## TG 15:0_16:1_18:3

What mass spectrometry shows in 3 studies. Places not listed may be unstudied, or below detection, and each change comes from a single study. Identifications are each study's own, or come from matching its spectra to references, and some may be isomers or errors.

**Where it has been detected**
* skeletal muscle (Danio rerio)  1 study
* white adipose tissue (Homo sapiens)  1 study
* liver (Mus musculus)  1 study